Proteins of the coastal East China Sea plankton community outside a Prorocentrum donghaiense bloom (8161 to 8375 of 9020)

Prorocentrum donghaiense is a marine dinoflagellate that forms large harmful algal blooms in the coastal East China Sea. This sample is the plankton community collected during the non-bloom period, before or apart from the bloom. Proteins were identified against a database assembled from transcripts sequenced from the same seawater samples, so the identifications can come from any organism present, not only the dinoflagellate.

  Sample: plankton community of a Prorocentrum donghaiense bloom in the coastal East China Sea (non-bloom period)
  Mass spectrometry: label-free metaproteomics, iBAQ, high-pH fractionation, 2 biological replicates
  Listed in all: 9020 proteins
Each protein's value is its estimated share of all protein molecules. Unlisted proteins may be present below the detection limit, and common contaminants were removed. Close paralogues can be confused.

1-276 42 869 triose-phosphate isomerase (CL10056.Contig1_All) from Thalassiosira pseudonana: 1.2 ppm; 1-286 37 894 conserved unknown protein (Unigene48704_All) from Ectocarpus siliculosus: 1.2 ppm; 1-487 70 1530 6-phosphogluconate dehydrogenase (CL65539.Contig1_All) from Thalassiosira pseudonana: 1.2 ppm; 1-294 112 993 succinate-coa ligase (Unigene312346_All) from Micromonas sp. RCC299: 1.2 ppm; 1-197 64 654 peridinin-chl a protein (Unigene79277_All) from Heterocapsa pygmaea: 1.2 ppm; 1-281 332 1174 hypothetical protein AURANDRAFT_12783, partial (Unigene184922_All) from Aureococcus anophagefferens: 1.2 ppm; 1-255 485 1249 hypothetical protein AURANDRAFT_65076 (Unigene2055_All) from Aureococcus anophagefferens: 1.2 ppm; 1-334 98 1099 PREDICTED: basic proline-rich protein isoform X1 (Unigene120651_All) from Eucalyptus grandis: 1.2 ppm; 1-477 735 2165 hypothetical protein EMIHUDRAFT_441558 (CL68122.Contig3_All) from Emiliania huxleyi: 1.2 ppm; 1-171 28 540 hypothetical protein H310_14105 (Unigene29086_All) from Aphanomyces invadans: 1.2 ppm; 1-276 773 1600 hypothetical protein H310_02898 (Unigene23672_All) from Aphanomyces invadans: 1.2 ppm; 1-686 283 2340 hypothetical protein PHYSODRAFT_548135 (Unigene100377_All) from Phytophthora sojae: 1.2 ppm; CL26230.Contig1_All: 1.2 ppm; 1-575 105 1829 predicted protein (Unigene177233_All) from Micromonas sp. RCC299: 1.2 ppm; 1-210 67 696 predicted protein (Unigene146347_All) from Phaeodactylum tricornutum: 1.2 ppm; 1-72 3 218 hypothetical protein AURANDRAFT_29089 (Unigene408965_All) from Aureococcus anophagefferens: 1.2 ppm; 1-691 11 2083 hypothetical protein GUITHDRAFT_94450 (CL46568.Contig2_All) from Guillardia theta: 1.2 ppm; 1-249 792 1538 hypothetical protein EMIHUDRAFT_202958 (CL18237.Contig3_All) from Emiliania huxleyi: 1.2 ppm; 1-695 21 2105 hypothetical protein THAOC_16526 (CL31659.Contig4_All) from Thalassiosira oceanica: 1.2 ppm.
1-635 15 1919 hypothetical protein AURANDRAFT_37153 (CL380.Contig5_All) from Aureococcus anophagefferens: 1.1 ppm; 1-788 1808 4171 H subunit of Mg chelatase (Unigene456_All) from Guillardia theta: 1.1 ppm; Unigene62186_All: 1.1 ppm; 1-340 209 1228 cell division cycle 14 (CL34501.Contig1_All) from Galdieria sulphuraria: 1.1 ppm; 1-446 313 1650 predicted protein (Unigene119126_All) from Micromonas sp. RCC299: 1.1 ppm; 1-452 348 1703 CAMK/CDPK protein kinase (Unigene2858_All) from Aphanomyces invadans: 1.1 ppm; 1-243 91 819 hypothetical protein EMIHUDRAFT_118475 (Unigene4038_All) from Emiliania huxleyi: 1.1 ppm; 1-417 89 1339 calcium-dependent cytoplasmic cysteine proteinase, papain-like protein (Unigene178923_All) from Micromonas sp. RCC299: 1.1 ppm; 1-364 157 1248 hypothetical protein isoform 1 (CL57572.Contig1_All) from Galdieria sulphuraria: 1.1 ppm; CL32242.Contig1_All: 1.1 ppm; 1-207 41 661 hypothetical protein THAOC_10112 (Unigene132995_All) from Thalassiosira oceanica: 1.1 ppm; 1-408 10 1233 hypothetical protein PPTG_10687 (CL34262.Contig1_All) from Phytophthora parasitica: 1.1 ppm; 1-210 149 778 hypothetical protein PRUPE_ppa024345mg (Unigene65823_All) from Prunus persica: 1.1 ppm; 1-611 71 1903 GTP-binding protein TypA/BipA (CL56736.Contig1_All) from Aphanomyces invadans: 1.1 ppm; 1-515 138 1682 hypothetical protein EMIHUDRAFT_433677 (Unigene157955_All) from Emiliania huxleyi: 1.1 ppm; 1-324 211 1182 predicted protein (CL58236.Contig1_All) from Hordeum vulgare: 1.1 ppm; 1-325 2 976 hypothetical protein AURANDRAFT_28673 (CL4797.Contig2_All) from Aureococcus anophagefferens: 1.1 ppm; 1-404 45 1256 isocitrate dehydrogenase, NADP-dependent (CL4686.Contig2_All) from Chlamydomonas reinhardtii: 1.1 ppm; 1-210 441 1070 hypothetical protein EMIHUDRAFT_104158 (CL44414.Contig2_All) from Emiliania huxleyi: 1.1 ppm.
1-211 620 1252 unknown protein (CL38142.Contig1_All) from Bathycoccus prasinos: 1.1 ppm; 1-474 253 1674 hypothetical protein AURANDRAFT_59430 (Unigene157140_All) from Aureococcus anophagefferens: 1.1 ppm; 1-159 98 574 PREDICTED: myosin regulatory light chain 2-like, partial (Unigene126642_All) from Phoenix dactylifera: 1.1 ppm; 1-469 817 2223 hypothetical protein EMIHUDRAFT_52144, partial (Unigene80315_All) from Emiliania huxleyi: 1.1 ppm; 1-409 62 1288 acyl-CoA dehydrogenase (Unigene7236_All) from Bathycoccus prasinos: 1.1 ppm; Unigene118448_All: 1.1 ppm; 1-305 83 997 hypothetical protein GUITHDRAFT_72306 (Unigene84489_All) from Guillardia theta: 1.1 ppm; 1-1439 105 4421 hypothetical protein H257_18522 (Unigene157298_All) from Aphanomyces astaci: 1.1 ppm; 1-361 54 1136 predicted protein (Unigene68489_All) from Physcomitrella patens: 1.1 ppm; 1-302 165 1070 MYB DNA binding protein/ transcription factor-like protein (Unigene145566_All) from Thalassiosira pseudonana: 1.1 ppm; 1-302 2 907 TatD related DNase (Unigene139875_All) from Phytophthora capsici: 1.1 ppm; 1-115 14 358 protein mago nashi (Unigene477727_All) from Zea mays: 1.1 ppm; 1-112 1 336 light-harvesting protein, partial (Unigene409654_All) from Symbiodinium sp. C3: 1.1 ppm; 1-276 1 828 light-harvesting chlorophyll a-c binding protein (Unigene84_All) from Amphidinium carterae: 1.1 ppm; 1-321 1 963 mitochondrial ATP synthase F1 beta subunit-like protein 1 (CL68814.Contig34_All) from Karlodinium veneficum: 1.1 ppm; 1-401 45 1247 cAMPdependent protein kinase regulatory subunit put (CL22665.Contig3_All) from Albugo laibachii: 1.1 ppm; 1-604 5 1816 hypothetical protein AURANDRAFT_10354, partial (CL25258.Contig9_All) from Aureococcus anophagefferens: 1.1 ppm; 1-595 735 2519 D-lactate dehydrogenase (Unigene99154_All) from Thalassiosira pseudonana: 1.1 ppm; 1-567 234 1934 hypothetical protein THAOC_00261, partial (CL2185.Contig1_All) from Thalassiosira oceanica: 1.1 ppm.
1-474 72 1493 hypothetical protein VOLCADRAFT_74602 (Unigene112859_All) from Volvox carteri: 1.1 ppm; 1-320 169 1128 conserved unknown protein (Unigene39758_All) from Ectocarpus siliculosus: 1.1 ppm; 1-414 302 1543 hypothetical protein H310_04238 (CL16770.Contig2_All) from Aphanomyces invadans: 1.1 ppm; 1-737 86 2296 hypothetical protein SPRG_06288 (Unigene61655_All) from Saprolegnia parasitica: 1.1 ppm; 1-446 246 1583 hypothetical protein AURANDRAFT_66719 (Unigene138012_All) from Aureococcus anophagefferens: 1.1 ppm; 1-600 167 1966 beta-xylosidase (Unigene21981_All) from Phaeodactylum tricornutum: 1.1 ppm; 1-625 35 1909 predicted protein (Unigene527644_All) from Ostreococcus lucimarinus: 1.1 ppm; 1-305 203 1117 hypothetical protein EMIHUDRAFT_470715 (Unigene162496_All) from Emiliania huxleyi: 1.1 ppm; 1-473 116 1534 hypothetical protein GUITHDRAFT_107221 (CL980.Contig5_All) from Guillardia theta: 1.1 ppm; 1-945 104 2938 hypothetical protein SELMODRAFT_118267 (CL20160.Contig2_All) from Selaginella moellendorffii: 1.1 ppm; 1-79 130 366 light-harvesting protein, partial (Unigene113718_All) from Symbiodinium sp. C3: 1.1 ppm; 1-442 18 1343 hypothetical protein EMIHUDRAFT_98324 (Unigene66116_All) from Emiliania huxleyi: 1.1 ppm; 1-491 130 1602 unnamed protein product (Unigene327967_All) from Albugo candida: 1.1 ppm; 1-417 202 1452 hypothetical protein AURANDRAFT_58883 (CL6362.Contig1_All) from Aureococcus anophagefferens: 1.1 ppm; 1-400 5 1204 hypothetical protein SDRG_05006 (Unigene80231_All) from Saprolegnia diclina: 1.1 ppm; 1-570 47 1756 electron-transferring-flavoprotein dehydrogenase (CL49344.Contig1_All) from Saprolegnia diclina: 1.1 ppm; 1-508 233 1756 quinolinate synthetase (CL20676.Contig1_All) from Thalassiosira pseudonana: 1.1 ppm; 1-142 100 525 Prenyl transferase (preA) from Pyropia yezoensis: 1.1 ppm; 1-426 184 1461 hypothetical protein THAPSDRAFT_10234 (CL63040.Contig2_All) from Thalassiosira pseudonana: 1.1 ppm.
1-887 91 2751 protein prenylyltransferase (CL25030.Contig3_All) from Coccomyxa subellipsoidea: 1.1 ppm; 1-844 60 2591 predicted protein (CL48707.Contig2_All) from Hordeum vulgare: 1.1 ppm; 1-405 73 1287 Chain A, Crystal Strucutre Of Pks-i From The Brown Algae Ectocarpus Siliculosus &gt (CL18863.Contig1_All): 1.1 ppm; 1-272 150 965 hypothetical protein GUITHDRAFT_161619 (Unigene6723_All) from Guillardia theta: 1.1 ppm; Unigene22753_All: 1.1 ppm; 1-832 35 2530 heat shock protein belonging to the HSP70 family (CL17507.Contig1_All) from Thalassiosira pseudonana: 1.1 ppm; 1-210 66 695 ubiquitin-conjugating enzyme 1 (CL1176.Contig8_All) from Ectocarpus siliculosus: 1.1 ppm; 1-1037 1 3111 hypothetical protein GUITHDRAFT_159505 (Unigene157875_All) from Guillardia theta: 1.1 ppm; 1-356 158 1225 hypothetical protein isoform 1 (Unigene23403_All) from Galdieria sulphuraria: 1.1 ppm; 1-525 87 1661 hypothetical protein SORBIDRAFT_03g025820 (Unigene4437_All) from Sorghum bicolor: 1.1 ppm; 1-126 64 441 hypothetical protein (CL63042.Contig2_All) from Pfiesteria piscicida: 1.1 ppm; 1-1019 1425 4481 hypothetical protein SELMODRAFT_408664 (CL53456.Contig2_All) from Selaginella moellendorffii: 1.1 ppm; 1-475 185 1609 pyruvate kinase (CL3669.Contig10_All) from Petalonia fascia: 1.1 ppm; 1-507 2 1522 hypothetical protein SDRG_06043, partial (Unigene136676_All) from Saprolegnia diclina: 1.1 ppm; 1-637 120 2030 hypothetical protein AURANDRAFT_53446 (CL5516.Contig5_All) from Aureococcus anophagefferens: 1.1 ppm; 1-260 81 860 hypothetical protein AURANDRAFT_71782 (Unigene103332_All) from Aureococcus anophagefferens: 1.1 ppm; 1-508 683 2206 acyl-activating enzyme 13 (Unigene137798_All) from Galdieria sulphuraria: 1.1 ppm; 1-315 133 1077 hypothetical protein EMIHUDRAFT_77985 (Unigene2813_All) from Emiliania huxleyi: 1.1 ppm; 1-667 79 2079 hypothetical protein F444_08524 (CL33111.Contig2_All) from Phytophthora parasitica: 1.1 ppm.
1-380 285 1424 hypothetical protein VOLCADRAFT_68705 (Unigene303698_All) from Volvox carteri: 1.1 ppm; 1-332 8 1003 predicted protein (Unigene84597_All) from Ostreococcus lucimarinus: 1.1 ppm; 1-1074 111 3332 predicted protein (CL39642.Contig5_All) from Physcomitrella patens: 1 ppm; 1-488 52 1515 conserved hypothetical protein (Unigene23536_All) from Phytophthora infestans: 1 ppm; 1-591 3 1775 hypothetical protein CISIN_1g006643mg (Unigene4869_All) from Citrus sinensis: 1 ppm; 1-841 533 3055 hypothetical protein PRUPE_ppa000807mg (CL19735.Contig2_All) from Prunus persica: 1 ppm; 1-297 1694 2584 hypothetical protein SPRG_08912 (Unigene137586_All) from Saprolegnia parasitica: 1 ppm; 1-634 2 1903 atp-binding cassette sub-family b member 9 (Unigene60317_All) from Nannochloropsis gaditana: 1 ppm; Unigene101478_All: 1 ppm; 1-290 10 879 Helicase, C-terminal (Unigene97887_All) from Ostreococcus tauri: 1 ppm; 1-128 4 387 cell division protein FtsH (Unigene75101_All) from Chondrus crispus: 1 ppm; 1-342 122 1147 hypothetical protein EMIHUDRAFT_361737 (Unigene1570_All) from Emiliania huxleyi: 1 ppm; 1-431 37 1329 translation elongation factor, EF-1, alpha subunit (Unigene128476_All) from Phaeodactylum tricornutum: 1 ppm; 1-415 147 1391 putative 3-hydroxyacyl-CoA dehydrogenase (Unigene40638_All) from Emiliania huxleyi: 1 ppm; 1-479 176 1612 putative aldehyde dehydrogenase (CL36703.Contig4_All) from Emiliania huxleyi: 1 ppm; 1-158 49 522 conserved unknown protein (CL21138.Contig2_All) from Ectocarpus siliculosus: 1 ppm; 1-398 602 1795 hypothetical protein CHLNCDRAFT_136921 (CL56918.Contig2_All) from Chlorella variabilis: 1 ppm; 1-1096 120 3407 carbamoyl-phosphate synthase, large subunit (CL38003.Contig3_All) from Aphanomyces invadans: 1 ppm; 1-487 7 1467 PREDICTED: serine/threonine-protein phosphatase 2B catalytic subunit alpha isoform-like (CL28058.Contig2_All) from Pyrus x: 1 ppm.
1-531 190 1782 hypothetical protein SORBIDRAFT_04g019590 (Unigene62225_All) from Sorghum bicolor: 1 ppm; 1-503 68 1576 hypothetical protein AURANDRAFT_53694 (Unigene40658_All) from Aureococcus anophagefferens: 1 ppm; CL12526.Contig2_All: 1 ppm; 1-965 2 2896 WD40 repeat-like protein (CL33465.Contig2_All) from Coccomyxa subellipsoidea: 1 ppm; 1-381 137 1279 hypothetical protein GUITHDRAFT_65410, partial (CL20890.Contig1_All) from Guillardia theta: 1 ppm; 1-638 173 2086 dynamin-related GTPase (CL12401.Contig10_All) from Volvox carteri: 1 ppm; 1-210 10 639 hypothetical protein EMIHUDRAFT_430925 (CL14991.Contig3_All) from Emiliania huxleyi: 1 ppm; 1-391 34 1206 citrate synthase (Unigene159812_All) from Coccomyxa subellipsoidea: 1 ppm; 1-320 149 1108 predicted protein (Unigene46113_All) from Micromonas sp. RCC299: 1 ppm; 1-269 63 869 hypothetical protein MIMGU_mgv1a011606mg (CL40275.Contig2_All) from Erythranthe guttata: 1 ppm; 1-698 3 2096 hypothetical protein AURANDRAFT_59240 (CL3625.Contig3_All) from Aureococcus anophagefferens: 1 ppm; 1-218 148 801 60S ribosomal protein L6 (YL 16 like) (Unigene57232_All) from Cyanophora paradoxa: 1 ppm; 1-457 81 1451 hypothetical protein JCGZ_08168 (Unigene45833_All) from Jatropha curcas: 1 ppm; 1-420 72 1331 aspartate aminotransferase (Unigene39868_All) from Nannochloropsis gaditana: 1 ppm; 1-1050 241 3390 hypothetical protein GUITHDRAFT_143733 (CL47541.Contig5_All) from Guillardia theta: 1 ppm; Unigene123329_All: 1 ppm; Unigene178052_All_1: 1 ppm; 1-548 4 1647 predicted protein (Unigene158395_All) from Micromonas pusilla: 0.99 ppm; 1-187 326 886 unknown (Unigene61337_All) from Heterocapsa rotundata: 0.99 ppm.
1-222 164 829 hypothetical protein EMIHUDRAFT_367496 (Unigene84632_All) from Emiliania huxleyi: 0.99 ppm; 1-439 7 1323 P-loop containing nucleoside triphosphate hydrolase (CL10580.Contig2_All) from Ostreococcus tauri: 0.99 ppm; 1-456 304 1671 digalactosyldiacylglycerol synthase (Unigene159502_All) from Emiliania huxleyi: 0.99 ppm; 1-459 115 1491 predicted protein (CL51098.Contig1_All) from Thalassiosira pseudonana: 0.99 ppm; 1-246 45 782 hypothetical protein EMIHUDRAFT_201145 (Unigene80386_All) from Emiliania huxleyi: 0.99 ppm; 1-240 699 1418 hypothetical protein SELMODRAFT_415087 (Unigene100602_All) from Selaginella moellendorffii: 0.98 ppm; 1-863 156 2744 hypothetical protein EMIHUDRAFT_447989 (Unigene102270_All) from Emiliania huxleyi: 0.98 ppm; 1-246 146 883 predicted protein (Unigene25667_All) from Micromonas sp. RCC299: 0.98 ppm; 1-711 40 2172 predicted protein (Unigene21841_All) from Ostreococcus lucimarinus: 0.98 ppm; 1-247 3 743 polyketide synthase (Unigene127402_All) from Nannochloropsis gaditana: 0.98 ppm; 1-723 73 2241 dipeptidyl-peptidase 3 (Unigene160032_All) from Nannochloropsis gaditana: 0.98 ppm; 1-66 3 200 small subunit ribosomal protein S29e, cytoplasmic (CL65512.Contig1_All) from Guillardia theta: 0.98 ppm; 1-637 39 1949 hypothetical protein THAOC_05288 (Unigene101445_All) from Thalassiosira oceanica: 0.97 ppm; 1-252 28 783 hypothetical protein AURANDRAFT_61723 (Unigene81698_All) from Aureococcus anophagefferens: 0.97 ppm; 1-233 112 810 unnamed protein product (Unigene25747_All) from Blastocystis hominis: 0.97 ppm; 1-230 3 692 putative ABC transporter (CL7662.Contig3_All) from Emiliania huxleyi: 0.97 ppm; 1-235 2 706 hypothetical protein COCSUDRAFT_61298 (Unigene17592_All) from Coccomyxa subellipsoidea: 0.97 ppm; 1-255 181 945 predicted protein (CL22010.Contig2_All) from Micromonas pusilla: 0.97 ppm; 1-400 342 1541 hypothetical protein GUITHDRAFT_121447 (Unigene179602_All) from Guillardia theta: 0.96 ppm.
1-243 155 883 hypothetical protein SELMODRAFT_272296 (CL22246.Contig2_All) from Selaginella moellendorffii: 0.96 ppm; 1-537 73 1683 putative arylsulfatase (CL47179.Contig3_All) from Aureococcus anophagefferens: 0.96 ppm; 1-438 110 1423 hypothetical protein AURANDRAFT_62107 (Unigene179025_All) from Aureococcus anophagefferens: 0.96 ppm; 1-355 289 1353 cystathionine beta-synthase (Unigene20462_All) from Phytophthora infestans: 0.96 ppm; 1-397 35 1225 hypothetical protein THAOC_23874 (CL2781.Contig1_All) from Thalassiosira oceanica: 0.96 ppm; 1-705 1 2115 hypothetical protein F442_09830 (Unigene79805_All) from Phytophthora parasitica: 0.95 ppm; CL64126.Contig1_All: 0.95 ppm; 1-257 40 810 40S ribosomal protein S4 (Unigene146152_All) from Ectocarpus siliculosus: 0.95 ppm; 1-334 147 1148 hypothetical protein THAOC_07781, partial (CL24213.Contig2_All) from Thalassiosira oceanica: 0.95 ppm; 1-306 20 937 unnamed protein product (Unigene576480_All) from Blastocystis hominis: 0.95 ppm; 1-356 3 1070 unknown (Unigene142950_All) from Zea mays: 0.95 ppm; 1-68 2 205 60S ribosomal protein L24, putative (Unigene54179_All) from Phytophthora infestans: 0.94 ppm; 1-387 1 1161 hypothetical protein EMIHUDRAFT_121882 (Unigene177009_All) from Emiliania huxleyi: 0.94 ppm; 1-2950 2 8851 dynein heavy chain (CL39140.Contig1_All) from Ectocarpus siliculosus: 0.94 ppm; 1-1807 313 5733 hypothetical protein GUITHDRAFT_159505 (CL3788.Contig6_All) from Guillardia theta: 0.94 ppm; 1-236 236 943 hypothetical protein EMIHUDRAFT_197255 (Unigene181903_All) from Emiliania huxleyi: 0.94 ppm; 1-591 63 1835 hypothetical protein PHYSODRAFT_284485 (CL16869.Contig2_All) from Phytophthora sojae: 0.94 ppm; 1-314 69 1010 mitochondrial phosphate carrier protein (Unigene176875_All) from Noctiluca scintillans: 0.94 ppm; 1-654 253 2214 hypothetical protein THAPSDRAFT_1456 (CL6292.Contig2_All) from Thalassiosira pseudonana: 0.94 ppm.
1-512 120 1655 aldehyde dehydrogenase (CL5713.Contig2_All) from Chlamydomonas reinhardtii: 0.93 ppm; 1-500 350 1849 predicted protein (CL2745.Contig2_All) from Micromonas pusilla: 0.93 ppm; 1-382 4 1149 hypothetical protein EMIHUDRAFT_116627 (CL58022.Contig6_All) from Emiliania huxleyi: 0.93 ppm; 1-441 76 1398 predicted protein (Unigene44149_All) from Hordeum vulgare: 0.93 ppm; 1-427 110 1390 cellulase (CL18579.Contig3_All) from Lingulodinium polyedrum: 0.93 ppm; 1-997 29 3019 predicted protein (CL38003.Contig1_All) from Phaeodactylum tricornutum: 0.93 ppm; 1-516 273 1820 protofilament ribbon protein of flagellar microtubules (CL54824.Contig3_All) from Chlamydomonas reinhardtii: 0.93 ppm; Unigene22231_All from Karlodinium veneficum: 0.93 ppm; 1-685 63 2117 predicted protein (CL22041.Contig3_All) from Micromonas sp. RCC299: 0.92 ppm; 1-1027 91 3171 hypothetical protein AURANDRAFT_51957 (CL18761.Contig1_All) from Aureococcus anophagefferens: 0.92 ppm; 1-132 2 397 unknown (CL285.Contig13_All) from Picea sitchensis: 0.92 ppm; 1-338 125 1138 Non-selective Cation Channel-2 (NSCC2) Family (CL22158.Contig4_All) from Phytophthora infestans: 0.92 ppm; 1-226 576 1253 hypothetical protein THAOC_03667 (Unigene61828_All) from Thalassiosira oceanica: 0.92 ppm; 1-943 148 2976 PREDICTED: heat shock 70 kDa protein 14-like (CL35293.Contig4_All) from Glycine max: 0.92 ppm; 1-361 7 1089 histidinol phosphate aminotransferase (CL47439.Contig2_All) from Emiliania huxleyi: 0.92 ppm; 1-1484 173 4624 predicted protein (Unigene81063_All) from Thalassiosira pseudonana: 0.92 ppm; 1-387 51 1211 hypothetical protein EMIHUDRAFT_196872 (Unigene143192_All) from Emiliania huxleyi: 0.91 ppm; 1-424 55 1326 peptidyl-prolyl cis-trans isomerase, cyclophilin-type (CL53991.Contig2_All) from Chlamydomonas reinhardtii: 0.91 ppm; 1-440 276 1595 calcium-dependent protein (Unigene176228_All) from Nannochloropsis gaditana: 0.91 ppm.
1-922 70 2835 Global transcription factor group (CL40666.Contig2_All) from Medicago truncatula: 0.91 ppm; 1-445 106 1440 PREDICTED: probable apyrase 6 (Unigene3312_All) from Phoenix dactylifera: 0.91 ppm; 1-116 193 540 glutaredoxin (CL44763.Contig2_All) from Phaeodactylum tricornutum: 0.91 ppm; CL960.Contig43_All: 0.91 ppm; 1-605 176 1990 hypothetical protein CISIN_1g006643mg (CL63901.Contig4_All) from Citrus sinensis: 0.91 ppm; 1-576 29 1756 predicted protein (CL54020.Contig3_All) from Physcomitrella patens: 0.91 ppm; 1-180 133 672 ATP synthase subunit O, mitochondrial precursor (Unigene50959_All) from Bathycoccus prasinos: 0.9 ppm; 1-190 41 610 ribosomal protein S5 component of cytosolic 80S ribosome and 40S small subunit (Unigene659136_All) from Coccomyxa subellipsoidea: 0.9 ppm; 1-489 81 1547 predicted protein (Unigene40595_All) from Ostreococcus lucimarinus: 0.9 ppm; 1-325 220 1194 hypothetical protein AURANDRAFT_18676 (Unigene140742_All) from Aureococcus anophagefferens: 0.9 ppm; 1-362 131 1216 hypothetical protein COCSUDRAFT_66025 (Unigene104831_All) from Coccomyxa subellipsoidea: 0.9 ppm; 1-511 81 1613 uncharacterized protein LOC100279808 precursor (CL46626.Contig3_All) from Zea mays: 0.9 ppm; 1-185 70 624 hypothetical protein CHLNCDRAFT_56085 (Unigene37125_All) from Chlorella variabilis: 0.9 ppm; 1-488 27 1490 hypothetical protein Gasu_27420 (CL23468.Contig1_All) from Galdieria sulphuraria: 0.9 ppm; 1-1358 3 4076 hypothetical protein SELMODRAFT_138124, partial (Unigene173107_All) from Selaginella moellendorffii: 0.9 ppm; 1-201 79 681 predicted protein (Unigene162274_All) from Micromonas pusilla: 0.89 ppm; 1-534 37 1638 unnamed protein product (Unigene286770_All) from Blastocystis hominis: 0.89 ppm; 1-287 1 861 hypothetical protein PHYSODRAFT_476244 (Unigene64669_All) from Phytophthora sojae: 0.89 ppm; 1-260 126 905 hypothetical protein EMIHUDRAFT_434925 (Unigene162511_All) from Emiliania huxleyi: 0.89 ppm.
1-233 47 745 PREDICTED: proteasome subunit alpha type-2-A (Unigene9624_All) from Phoenix dactylifera: 0.89 ppm; 1-236 206 913 flagellar/basal body protein (Unigene62751_All) from Chlamydomonas reinhardtii: 0.89 ppm; 1-240 100 819 hypothetical protein THAOC_31043 (Unigene152263_All) from Thalassiosira oceanica: 0.89 ppm; Unigene29416_All: 0.89 ppm; 1-293 38 916 hypothetical protein JCGZ_03365 (Unigene101574_All) from Jatropha curcas: 0.88 ppm; 1-60 70 249 hypothetical protein CISIN_1g0108712mg, partial (Unigene136240_All) from Citrus sinensis: 0.88 ppm.